## Storage cell proteins of Ramazzottius varieornatus after 60 min of rehydration from desiccation versus hydrated controls

Adult Ramazzottius varieornatus tardigrades were dried for 24 h at 33% relative humidity and then rewetted in water for 60 min. Their storage cells, free-floating nutrient-storing cells of the body cavity, were then collected and compared with those from animals kept continuously moist. Drying is thought to stress protein folding, and the study asks how these cells keep their proteome intact while they recover.

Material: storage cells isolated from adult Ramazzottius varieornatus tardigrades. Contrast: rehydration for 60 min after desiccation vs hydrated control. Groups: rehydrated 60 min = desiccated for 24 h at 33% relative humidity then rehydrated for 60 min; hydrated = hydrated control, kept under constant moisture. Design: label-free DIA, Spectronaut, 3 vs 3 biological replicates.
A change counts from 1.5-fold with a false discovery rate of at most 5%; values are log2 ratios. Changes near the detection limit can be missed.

Of 2806 proteins compared, none was higher and 3 lower in “rehydrated 60 min” than in “hydrated”.

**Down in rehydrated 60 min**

| gene | description | log2 ratio | replicates agreeing |
| --- | --- | --- | --- |
| RvY_18945-1 | Uncharacterized protein | -5.4 | 3/3 |
| RvY_05606-1 | Uncharacterized protein | -4.1 | 3/3 |
| RvY_04733-1 | Uncharacterized protein | -2.6 | 3/3 |

Three proteins pass the test, and all of them are lower after rehydration and uncharacterized, so their function is unknown. The controls were never dried, so any difference reflects the whole drying and rewetting cycle, not rehydration alone.